GPX8 Glutathione peroxidase, Equus caballus

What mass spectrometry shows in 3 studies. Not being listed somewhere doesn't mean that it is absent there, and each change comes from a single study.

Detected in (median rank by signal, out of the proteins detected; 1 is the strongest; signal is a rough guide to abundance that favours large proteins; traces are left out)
- myofibroblasts [rank 1100 of 3200 (1 study)]
- right atrium [rank 2300 of 4800 (1 study)]
- superficial digital flexor tendon [rank 2400 of 4600 (1 study)]
- common digital extensor tendon [rank 2300 of 3800 (1 study)]
- deep digital flexor tendon [rank 2300 of 3900 (1 study)]